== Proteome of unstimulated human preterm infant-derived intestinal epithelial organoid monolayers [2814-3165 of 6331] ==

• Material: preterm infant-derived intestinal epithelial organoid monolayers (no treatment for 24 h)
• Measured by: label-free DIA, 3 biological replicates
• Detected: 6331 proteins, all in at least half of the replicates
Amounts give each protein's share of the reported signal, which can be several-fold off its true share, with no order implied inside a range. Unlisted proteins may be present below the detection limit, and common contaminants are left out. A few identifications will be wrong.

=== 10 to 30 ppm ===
• ABCC1 Multidrug resistance-associated protein 1 [P33527]
• ACTR10 Actin-related protein 10 [Q9NZ32]
• ADAP1 Arf-GAP with dual PH domain-containing protein 1 [O75689]
• AGPAT3 1-acyl-sn-glycerol-3-phosphate acyltransferase gamma [Q9NRZ7]
• AHCTF1 Protein ELYS [Q8WYP5]
• ALDH4A1 Delta-1-pyrroline-5-carboxylate dehydrogenase, mitochondrial [P30038]
• ALG1 Chitobiosyldiphosphodolichol beta-mannosyltransferase [Q9BT22]
• ALG11 GDP-Man:Man(3)GlcNAc(2)-PP-Dol alpha-1,2-mannosyltransferase [Q2TAA5]
• ALMS1 Centrosome-associated protein ALMS1 [Q8TCU4]
• ANKFY1 Rabankyrin-5 [Q9P2R3]
• APIP Methylthioribulose-1-phosphate dehydratase [Q96GX9]
• ARFGEF2 Brefeldin A-inhibited guanine nucleotide-exchange protein 2 [Q9Y6D5]
• ARHGAP12 Rho GTPase-activating protein 12 [Q8IWW6]
• ARHGEF10L Rho guanine nucleotide exchange factor 10-like protein [Q9HCE6]
• ARHGEF18 Rho guanine nucleotide exchange factor 18 [Q6ZSZ5]
• ARMCX3 Armadillo repeat-containing X-linked protein 3 [Q9UH62]
• ARPIN Arpin [Q7Z6K5]
• ARPP19 cAMP-regulated phosphoprotein 19 [P56211]
• ARSA Arylsulfatase A [P15289]
• ATP6AP2 Renin receptor [O75787]
• ATP6V1D V-type proton ATPase subunit D [Q9Y5K8]
• BABAM2 BRISC and BRCA1-A complex member 2 [Q9NXR7]
• BAZ2A Bromodomain adjacent to zinc finger domain protein 2A [Q9UIF9]
• BCKDK Branched-chain alpha-ketoacid dehydrogenase kinase [O14874]
• BCS1L Mitochondrial chaperone BCS1 [Q9Y276]
• BET1L BET1-like protein [Q9NYM9]
• BSDC1 BSD domain-containing protein 1 [Q9NW68]
• BUD31 Protein BUD31 homolog [P41223]
• C1GALT1 Glycoprotein-N-acetylgalactosamine 3-beta-galactosyltransferase 1 [Q9NS00]
• CACNA2D3 Voltage-dependent calcium channel subunit alpha-2/delta-3 [Q8IZS8]
• CD99 CD99 antigen [P14209]
• CDC42EP4 Cdc42 effector protein 4 [Q9H3Q1]
• CDK9 Cyclin-dependent kinase 9 [P50750]
• CDKN2AIP CDKN2A-interacting protein [Q9NXV6]
• CERS6 Ceramide synthase 6 [Q6ZMG9]
• CERT1 Ceramide transfer protein [Q9Y5P4]
• CHMP4C Charged multivesicular body protein 4c [Q96CF2]
• CHP2 Calcineurin B homologous protein 2 [O43745]
• CHPT1 Cholinephosphotransferase 1 [Q8WUD6]
• CIAPIN1 Anamorsin [Q6FI81]
• CLASP2 CLIP-associating protein 2 [O75122]
• CLIP1 CAP-Gly domain-containing linker protein 1 [P30622]
• CLNS1A Methylosome subunit pICln [P54105]
• CLPTM1L Lipid scramblase CLPTM1L [Q96KA5]
• CNNM4 Metal transporter CNNM4 [Q6P4Q7]
• COBLL1 Cordon-bleu protein-like 1 [Q53SF7]
• COG3 Conserved oligomeric Golgi complex subunit 3 [Q96JB2]
• COG8 Conserved oligomeric Golgi complex subunit 8 [Q96MW5]
• COPS5 COP9 signalosome complex subunit 5 [Q92905]
• COPS8 COP9 signalosome complex subunit 8 [Q99627]
• COQ7 NADPH-dependent 3-demethoxyubiquinone 3-hydroxylase, mitochondrial [Q99807]
• CPSF3 Cleavage and polyadenylation specificity factor subunit 3 [Q9UKF6]
• CRELD1 Protein disulfide isomerase CRELD1 [Q96HD1]
• CSNK2A2 Casein kinase II subunit alpha' [P19784]
• CSTF2/CSTF2T Cleavage stimulation factor subunit 2 [P33240]
• CTPS1 CTP synthase 1 [P17812]
• CUL1 Cullin-1 [Q13616]
• CYP3A4 Cytochrome P450 3A4 [P08684]
• DCAF7 DDB1- and CUL4-associated factor 7 [P61962]
• DCTN4 Dynactin subunit 4 [Q9UJW0]
• DCTN6 Dynactin subunit 6 [O00399]
• DCTPP1 dCTP pyrophosphatase 1 [Q9H773]
• DDC Aromatic-L-amino-acid decarboxylase [P20711]
• DDR1 Epithelial discoidin domain-containing receptor 1 [Q08345]
• DDX42 ATP-dependent RNA helicase DDX42 [Q86XP3]
• DDX46 Probable ATP-dependent RNA helicase DDX46 [Q7L014]
• DGLUCY D-glutamate cyclase, mitochondrial [Q7Z3D6]
• DHRSX Polyprenol dehydrogenase [Q8N5I4]
• DIS3 Exosome complex exonuclease RRP44 [Q9Y2L1]
• DLGAP4 Disks large-associated protein 4 [Q9Y2H0]
• DMAC2L ATP synthase subunit s, mitochondrial [Q99766]
• DNAJB6 DnaJ homolog subfamily B member 6 [O75190]
• DOCK7 Dedicator of cytokinesis protein 7 [Q96N67]
• DYNLL2 Dynein light chain 2, cytoplasmic [Q96FJ2]
• EI24 Etoposide-induced protein 2.4 homolog [O14681]
• EIF2B4 Translation initiation factor eIF2B subunit delta [Q9UI10]
• EIF2B5 Translation initiation factor eIF2B subunit epsilon [Q13144]
• EMC10 ER membrane protein complex subunit 10 [Q5UCC4]
• ENPP4 Bis(5'-adenosyl)-triphosphatase ENPP4 [Q9Y6X5]
• ENSA Alpha-endosulfine [O43768]
• ERGIC2 Endoplasmic reticulum-Golgi intermediate compartment protein 2 [Q96RQ1]
• ERLEC1 Endoplasmic reticulum lectin 1 [Q96DZ1]
• ESRP1 Epithelial splicing regulatory protein 1 [Q6NXG1]
• EXOC1 Exocyst complex component 1 [Q9NV70]
• EXOC5 Exocyst complex component 5 [O00471]
• FAHD2B/FAHD2A Oxaloacetate tautomerase FAHD2B, mitochondrial [Q6P2I3]
• FAM50A Protein FAM50A [Q14320]
• FAM8A1 Protein FAM8A1 [Q9UBU6]
• FCHO2 F-BAR domain only protein 2 [Q0JRZ9]
• FIP1L1 Pre-mRNA 3'-end-processing factor FIP1 [Q6UN15]
• FKBP11 Peptidyl-prolyl cis-trans isomerase FKBP11 [Q9NYL4]
• FKBP9 Peptidyl-prolyl cis-trans isomerase FKBP9 [O95302]
• FLOT1 Flotillin-1 [O75955]
• FNBP1L Formin-binding protein 1-like [Q5T0N5]
• FNTA Protein farnesyltransferase/geranylgeranyltransferase type-1 subunit alpha [P49354]
• FOXRED1 FAD-dependent oxidoreductase domain-containing protein 1 [Q96CU9]
• FRYL Protein furry homolog-like [O94915]
• FTL Ferritin light chain [P02792]
• GADD45GIP1 Large ribosomal subunit protein mL64 [Q8TAE8]
• GALNS N-acetylgalactosamine-6-sulfatase [P34059]
• GALT Galactose-1-phosphate uridylyltransferase [P07902]
• GDE1 Glycerophosphodiester phosphodiesterase 1 [Q9NZC3]
• GGCX Vitamin K-dependent gamma-carboxylase [P38435]
• GHDC GH3 domain-containing protein [Q8N2G8]
• GLA Alpha-galactosidase A [P06280]
• GLYR1 Cytokine-like nuclear factor N-PAC [Q49A26]
• GNE Bifunctional UDP-N-acetylglucosamine 2-epimerase/N-acetylmannosamine kinase [Q9Y223]
• GPR89A/GPR89B Golgi pH regulator A [B7ZAQ6]
• GPT Alanine aminotransferase 1 [P24298]
• GRK2 Beta-adrenergic receptor kinase 1 [P25098]
• GRSF1 G-rich sequence factor 1 [Q12849]
• GSK3A Glycogen synthase kinase-3 alpha [P49840]
• GSKIP GSK3B-interacting protein [Q9P0R6]
• HDAC6 Protein deacetylase HDAC6 [Q9UBN7]
• HGS Hepatocyte growth factor-regulated tyrosine kinase substrate [O14964]
• HNF4G Hepatocyte nuclear factor 4-gamma [Q14541]
• HS1BP3 HCLS1-binding protein 3 [Q53T59]
• HS2ST1 Heparan sulfate 2-O-sulfotransferase 1 [Q7LGA3]
• HTRA2 Serine protease HTRA2, mitochondrial [O43464]
• HTT Huntingtin [P42858]
• IBA57 Iron-sulfur cluster assembly factor IBA57, mitochondrial [Q5T440]
• IFI35 Interferon-induced 35 kDa protein [P80217]
• IHH Indian hedgehog protein [Q14623]
• IL1RN Interleukin-1 receptor antagonist protein [P18510]
• IPO4 Importin-4 [Q8TEX9]
• ISG20 Interferon-stimulated gene 20 kDa protein [Q96AZ6]
• ISYNA1 Inositol-3-phosphate synthase 1 [Q9NPH2]
• ITSN1 Intersectin-1 [Q15811]
• IWS1 Protein IWS1 homolog [Q96ST2]
• KDELR1 ER lumen protein-retaining receptor 1 [P24390]
• KDELR3 ER lumen protein-retaining receptor 3 [O43731]
• KLC1 Kinesin light chain 1 [Q07866]
• KLC2 Kinesin light chain 2 [Q9H0B6]
• KPNA6 Importin subunit alpha-7 [O60684]
• LAMA5 Laminin subunit alpha-5 [O15230]
• LAMTOR4 Ragulator complex protein LAMTOR4 [Q0VGL1]
• LCLAT1 Lysocardiolipin acyltransferase 1 [Q6UWP7]
• LEMD3 Inner nuclear membrane protein Man1 [Q9Y2U8]
• LETMD1 LETM1 domain-containing protein 1 [Q6P1Q0]
• LGALS8 Galectin-8 [O00214]
• LHPP Phospholysine phosphohistidine inorganic pyrophosphate phosphatase [Q9H008]
• LPCAT1 Lysophosphatidylcholine acyltransferase 1 [Q8NF37]
• LPIN1 Phosphatidate phosphatase LPIN1 [Q14693]
• LRRFIP2 Leucine-rich repeat flightless-interacting protein 2 [Q9Y608]
• LSM14A Protein LSM14 homolog A [Q8ND56]
• LSM2 U6 snRNA-associated Sm-like protein LSm2 [Q9Y333]
• LTN1 E3 ubiquitin-protein ligase listerin [O94822]
• LXN Latexin [Q9BS40]
• LYPLAL1 Lysophospholipase-like protein 1 [Q5VWZ2]
• MAGEE1 Melanoma-associated antigen E1 [Q9HCI5]
• MAPRE2 Microtubule-associated protein RP/EB family member 2 [Q15555]
• MAPRE3 Microtubule-associated protein RP/EB family member 3 [Q9UPY8]
• MCAT Malonyl-CoA-acyl carrier protein transacylase, mitochondrial [Q8IVS2]
• MDK Midkine [P21741]
• MECP2 Methyl-CpG-binding protein 2 [P51608]
• METAP2 Methionine aminopeptidase 2 [P50579]
• MGAT2 Alpha-1,6-mannosyl-glycoprotein 2-beta-N-acetylglucosaminyltransferase [Q10469]
• MGMT Methylated-DNA--protein-cysteine methyltransferase [P16455]
• MICU1 Calcium uptake protein 1, mitochondrial [Q9BPX6]
• MINK1 Misshapen-like kinase 1 [Q8N4C8]
• MIPEP Mitochondrial intermediate peptidase [Q99797]
• MISP3 Uncharacterized protein MISP3 [Q96FF7]
• MIX23 Protein MIX23 [Q4VC31]
• MON2 Protein MON2 homolog [Q7Z3U7]
• MPC1 Mitochondrial pyruvate carrier 1 [Q9Y5U8]
• MRE11 Double-strand break repair protein MRE11 [P49959]
• MRI1 Methylthioribose-1-phosphate isomerase [Q9BV20]
• MRPL10 Large ribosomal subunit protein uL10m [Q7Z7H8]
• MRPL18 Large ribosomal subunit protein uL18m [Q9H0U6]
• MRPL20 Large ribosomal subunit protein bL20m [Q9BYC9]
• MRPL24 Large ribosomal subunit protein uL24m [Q96A35]
• MRPL43 Large ribosomal subunit protein mL43 [Q8N983]
• MRPS2 Small ribosomal subunit protein uS2m [Q9Y399]
• MRPS22 Small ribosomal subunit protein mS22 [P82650]
• MRPS24 Small ribosomal subunit protein uS3m [Q96EL2]
• MRPS25 Small ribosomal subunit protein mS25 [P82663]
• MTA2 Metastasis-associated protein MTA2 [O94776]
• MTHFD1L Monofunctional C1-tetrahydrofolate synthase, mitochondrial [Q6UB35]
• MTRES1 Mitochondrial transcription rescue factor 1 [Q9P0P8]
• MTREX Exosome RNA helicase MTR4 [P42285]
• MYD88 Myeloid differentiation primary response protein MyD88 [Q99836]
• MYH11 Myosin-11 [P35749]
• MYO1B Unconventional myosin-Ib [O43795]
• NAA10 N-alpha-acetyltransferase 10 [P41227]
• NARF Nuclear prelamin A recognition factor [Q9UHQ1]
• NEK9 Serine/threonine-protein kinase Nek9 [Q8TD19]
• NHP2 H/ACA ribonucleoprotein complex subunit 2 [Q9NX24]
• NIPSNAP3A Protein NipSnap homolog 3A [Q9UFN0]
• NSUN2 RNA cytosine C(5)-methyltransferase NSUN2 [Q08J23]
• NTMT1 N-terminal Xaa-Pro-Lys N-methyltransferase 1 [Q9BV86]
• NUBP2 Cytosolic Fe-S cluster assembly factor NUBP2 [Q9Y5Y2]
• NUDCD2 NudC domain-containing protein 2 [Q8WVJ2]
• NUDT16 U8 snoRNA-decapping enzyme [Q96DE0]
• NUDT9 ADP-ribose pyrophosphatase, mitochondrial [Q9BW91]
• NUP107 Nuclear pore complex protein Nup107 [P57740]
• NUP153 Nuclear pore complex protein Nup153 [P49790]
• NUP160 Nuclear pore complex protein Nup160 [Q12769]
• NUP50 Nuclear pore complex protein Nup50 [Q9UKX7]
• NUP62 Nuclear pore glycoprotein p62 [P37198]
• NUP85 Nuclear pore complex protein Nup85 [Q9BW27]
• ODR4 Protein odr-4 homolog [Q5SWX8]
• ORMDL3/ORMDL1 ORM1-like protein 3 [Q8N138]
• OSBPL1A Oxysterol-binding protein-related protein 1 [Q9BXW6]
• OSBPL2 Oxysterol-binding protein-related protein 2 [Q9H1P3]
• OXCT1 Succinyl-CoA:3-ketoacid coenzyme A transferase 1, mitochondrial [P55809]
• OXNAD1 Oxidoreductase NAD-binding domain-containing protein 1 [Q96HP4]
• OXSM 3-oxoacyl-[acyl-carrier-protein] synthase, mitochondrial [Q9NWU1]
• PARP9 Protein mono-ADP-ribosyltransferase PARP9 [Q8IXQ6]
• PATL1 Protein PAT1 homolog 1 [Q86TB9]
• PCDH1 Protocadherin-1 [Q08174]
• PCTP Phosphatidylcholine transfer protein [Q9UKL6]
• PDF Peptide deformylase, mitochondrial [Q9HBH1]
• PDP1 [Pyruvate dehydrogenase [acetyl-transferring]]-phosphatase 1, mitochondrial [Q9P0J1]
• PDP2 [Pyruvate dehydrogenase [acetyl-transferring]]-phosphatase 2, mitochondrial [Q9P2J9]
• PDZD11 PDZ domain-containing protein 11 [Q5EBL8]
• PFAS Phosphoribosylformylglycinamidine synthase [O15067]
• PGGT1B Geranylgeranyl transferase type-1 subunit beta [P53609]
• PHACTR4 Phosphatase and actin regulator 4 [Q8IZ21]
• PHYKPL 5-phosphohydroxy-L-lysine phospho-lyase [Q8IUZ5]
• PIGO GPI ethanolamine phosphate transferase 3, catalytic subunit [Q8TEQ8]
• PITHD1 PITH domain-containing protein 1 [Q9GZP4]
• PLEKHA7 Pleckstrin homology domain-containing family A member 7 [Q6IQ23]
• PLPP2 Phospholipid phosphatase 2 [O43688]
• PML Protein PML [P29590]
• PPIG Peptidyl-prolyl cis-trans isomerase G [Q13427]
• PPIL3 Peptidyl-prolyl cis-trans isomerase-like 3 [Q9H2H8]
• PPM1B Protein phosphatase 1B [O75688]
• PPM1G Protein phosphatase 1G [O15355]
• PPP1R10 Serine/threonine-protein phosphatase 1 regulatory subunit 10 [Q96QC0]
• PPP2R5D Serine/threonine-protein phosphatase 2A 56 kDa regulatory subunit delta isoform [Q14738]
• PPP6R3 Serine/threonine-protein phosphatase 6 regulatory subunit 3 [Q5H9R7]
• PRKACA cAMP-dependent protein kinase catalytic subunit alpha [P17612]
• PRKD2 Serine/threonine-protein kinase D2 [Q9BZL6]
• PSEN1 Presenilin-1 [P49768]
• PSME3 Proteasome activator complex subunit 3 [P61289]
• PSMF1 Proteasome inhibitor PI31 subunit [Q92530]
• PTDSS1 Phosphatidylserine synthase 1 [P48651]
• PTPMT1 Phosphatidylglycerophosphatase and protein-tyrosine phosphatase 1 [Q8WUK0]
• PTPN6 Tyrosine-protein phosphatase non-receptor type 6 [P29350]
• PUM1 Pumilio homolog 1 [Q14671]
• PURB Transcriptional regulator protein Pur-beta [Q96QR8]
• PYGL Glycogen phosphorylase, liver form [P06737]
• QPCTL Glutaminyl-peptide cyclotransferase-like protein [Q9NXS2]
• RAB11FIP1 Rab11 family-interacting protein 1 [Q6WKZ4]
• RAB17 Ras-related protein Rab-17 [Q9H0T7]
• RAB9A Ras-related protein Rab-9A [P51151]
• RALGAPA2 Ral GTPase-activating protein subunit alpha-2 [Q2PPJ7]
• RAP1GAP Rap1 GTPase-activating protein 1 [P47736]
• RBM10 RNA-binding protein 10 [P98175]
• RCN2 Reticulocalbin-2 [Q14257]
• REG4 Regenerating islet-derived protein 4 [Q9BYZ8]
• RELCH RAB11-binding protein RELCH [Q9P260]
• RHBDF1 Inactive rhomboid protein 1 [Q96CC6]
• RHEB GTP-binding protein Rheb [Q15382]
• RIN2 Ras and Rab interactor 2 [Q8WYP3]
• RIPK3 Receptor-interacting serine/threonine-protein kinase 3 [Q9Y572]
• RNF170 E3 ubiquitin-protein ligase RNF170 [Q96K19]
• ROMO1 Reactive oxygen species modulator 1 [P60602]
• RRAGA Ras-related GTP-binding protein A [Q7L523]
• RRM2B Ribonucleoside-diphosphate reductase subunit M2 B [Q7LG56]
• RSL1D1 Ribosomal L1 domain-containing protein 1 [O76021]
• SAFB2 Scaffold attachment factor B2 [Q14151]
• SCPEP1 Retinoid-inducible serine carboxypeptidase [Q9HB40]
• SDF2 Stromal cell-derived factor 2 [Q99470]
• SELENOO Protein adenylyltransferase SelO, mitochondrial [Q9BVL4]
• SELENOS Selenoprotein S [Q9BQE4]
• SERPINB8 Serpin B8 [P50452]
• SERPINE2 Glia-derived nexin [P07093]
• SHC1 SHC-transforming protein 1 [P29353]
• SHROOM3 Protein Shroom3 [Q8TF72]
• SIGIRR Single Ig IL-1-related receptor [Q6IA17]
• SKIC3 Superkiller complex protein 3 [Q6PGP7]
• SLC27A4 Long-chain fatty acid transport protein 4 [Q6P1M0]
• SLC2A5 Solute carrier family 2, facilitated glucose transporter member 5 [P22732]
• SLC30A9 Proton-coupled zinc antiporter SLC30A9, mitochondrial [Q6PML9]
• SLC35C1 GDP-fucose transporter 1 [Q96A29]
• SLC35E1 Solute carrier family 35 member E1 [Q96K37]
• SLC7A5 Large neutral amino acids transporter small subunit 1 [Q01650]
• SLMAP Sarcolemmal membrane-associated protein [Q14BN4]
• SMARCE1 SWI/SNF-related matrix-associated actin-dependent regulator of chromatin subfamily E member 1 [Q969G3]
• SMCHD1 Structural maintenance of chromosomes flexible hinge domain-containing protein 1 [A6NHR9]
• SMPDL3B Acid sphingomyelinase-like phosphodiesterase 3b [Q92485]
• SNAP29 Synaptosomal-associated protein 29 [O95721]
• SNF8 Vacuolar-sorting protein SNF8 [Q96H20]
• SNX27 Sorting nexin-27 [Q96L92]
• SPRYD4 SPRY domain-containing protein 4 [Q8WW59]
• SPTLC2 Serine palmitoyltransferase 2 [O15270]
• SREK1 Splicing regulatory glutamine/lysine-rich protein 1 [Q8WXA9]
• SRRM1 Serine/arginine repetitive matrix protein 1 [Q8IYB3]
• SRSF5 Serine/arginine-rich splicing factor 5 [Q13243]
• STK38 Serine/threonine-protein kinase 38 [Q15208]
• STRBP Spermatid perinuclear RNA-binding protein [Q96SI9]
• STRIP1 Striatin-interacting protein 1 [Q5VSL9]
• STX5 Syntaxin-5 [Q13190]
• SUN1 SUN domain-containing protein 1 [O94901]
• SWAP70 Switch-associated protein 70 [Q9UH65]
• TACSTD2 Tumor-associated calcium signal transducer 2 [P09758]
• TAPBPL Tapasin-related protein [Q9BX59]
• TATDN1 Deoxyribonuclease TATDN1 [Q6P1N9]
• TBC1D10B TBC1 domain family member 10B [Q4KMP7]
• TBC1D22A TBC1 domain family member 22A [Q8WUA7]
• TBC1D9B TBC1 domain family member 9B [Q66K14]
• TCEA1 Transcription elongation factor A protein 1 [P23193]
• TDRD7 Tudor domain-containing protein 7 [Q8NHU6]
• THOC3 THO complex subunit 3 [Q96J01]
• THOP1 Thimet oligopeptidase [P52888]
• TIAL1 Nucleolysin TIAR [Q01085]
• TIGAR Fructose-2,6-bisphosphatase TIGAR [Q9NQ88]
• TIMM17B Mitochondrial import inner membrane translocase subunit Tim17-B [O60830]
• TIMM23 Mitochondrial import inner membrane translocase subunit Tim23 [O14925]
• TLCD3A TLC domain-containing protein 3A [Q8TBR7]
• TMC5 Transmembrane channel-like protein 5 [Q6UXY8]
• TMEM135 Transmembrane protein 135 [Q86UB9]
• TMEM141 Transmembrane protein 141 [Q96I45]
• TMEM209 Transmembrane protein 209 [Q96SK2]
• TMEM41B Transmembrane protein 41B [Q5BJD5]
• TNPO3 Transportin-3 [Q9Y5L0]
• TOM1L2 TOM1-like protein 2 [Q6ZVM7]
• TOR1AIP2 Torsin-1A-interacting protein 2 [Q8NFQ8]
• TP53I11 Tumor protein p53-inducible protein 11 [O14683]
• TRAPPC8 Trafficking protein particle complex subunit 8 [Q9Y2L5]
• TRIM3 Tripartite motif-containing protein 3 [O75382]
• TRIM56 E3 ubiquitin-protein ligase TRIM56 [Q9BRZ2]
• TSPAN14 Tetraspanin-14 [Q8NG11]
• TTC1 Tetratricopeptide repeat protein 1 [Q99614]
• TTN Titin [Q8WZ42]
• U2SURP U2 snRNP-associated SURP motif-containing protein [O15042]
• UAP1 UDP-N-acetylhexosamine pyrophosphorylase [Q16222]
• UBA7 Ubiquitin-like modifier-activating enzyme 7 [P41226]
• UBAP2L Ubiquitin-associated protein 2-like [Q14157]
• UBE3A Ubiquitin-protein ligase E3A [Q05086]
• UBR1 E3 ubiquitin-protein ligase UBR1 [Q8IWV7]
• UFSP2 Ufm1-specific protease 2 [Q9NUQ7]
• UROD Uroporphyrinogen decarboxylase [P06132]
• USP24 Ubiquitin carboxyl-terminal hydrolase 24 [Q9UPU5]
• VIPAS39 Spermatogenesis-defective protein 39 homolog [Q9H9C1]
• VMA21 Vacuolar ATPase assembly integral membrane protein VMA21 [Q3ZAQ7]
• VPS35L VPS35 endosomal protein-sorting factor-like [Q7Z3J2]
• VPS51 Vacuolar protein sorting-associated protein 51 homolog [Q9UID3]
• VPS52 Vacuolar protein sorting-associated protein 52 homolog [Q8N1B4]
• WASHC3 WASH complex subunit 3 [Q9Y3C0]
• WBP11 WW domain-binding protein 11 [Q9Y2W2]
• WDR13 WD repeat-containing protein 13 [Q9H1Z4]
• WDR44 WD repeat-containing protein 44 [Q5JSH3]
• WSB2 WD repeat and SOCS box-containing protein 2 [Q9NYS7]
• XPOT Exportin-T [O43592]
• YAP1 Transcriptional coactivator YAP1 [P46937]
• YTHDF3 YTH domain-containing family protein 3 [Q7Z739]
• YY1 Transcriptional repressor protein YY1 [P25490]
• ZFR Zinc finger RNA-binding protein [Q96KR1]
• ZNF326 DBIRD complex subunit ZNF326 [Q5BKZ1]
• ZNF395 Zinc finger protein 395 [Q9H8N7]